## Metabolite changes in human CD22-CAR CD8 T cells with PRODH2 knock-in versus a stop-codon control

Primary human CD8 T cells were engineered by Cas9-mediated knock-in of a CD22-targeting CAR, coupled either to functional PRODH2 or to a PRODH2 sequence disrupted by a stop codon. PRODH2 is hydroxyproline dehydrogenase, a mitochondrial flavoenzyme that oxidizes trans-4-hydroxyproline as the first step of its breakdown. It was identified as a gain-of-function target in a CRISPR activation screen for improving CAR-T cell function. Metabolites from equal cell numbers were profiled with a targeted HILIC triple-quadrupole LC-MS panel.

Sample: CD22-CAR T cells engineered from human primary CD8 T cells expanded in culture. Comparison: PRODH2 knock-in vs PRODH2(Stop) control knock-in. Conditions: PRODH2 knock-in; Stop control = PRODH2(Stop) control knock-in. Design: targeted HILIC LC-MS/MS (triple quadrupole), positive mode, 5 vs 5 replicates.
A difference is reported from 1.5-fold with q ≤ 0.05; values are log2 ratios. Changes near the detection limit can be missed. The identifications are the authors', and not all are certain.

Of 73 compounds tested, 1 was higher and 2 lower in “PRODH2 knock-in” than in “Stop control”.

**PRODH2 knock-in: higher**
UDP-glucose | +1.9, 5/5 agree

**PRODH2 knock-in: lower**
4-Hydroxyproline | -1.0, 5/5 agree
Hexose phosphate | -0.7, 5/5 agree

With PRODH2 expressed, 4-hydroxyproline, the direct substrate of this enzyme, falls by about half, which is consistent with increased hydroxyproline catabolism. UDP-glucose rises and hexose phosphate falls, hinting at a shift in sugar-phosphate handling.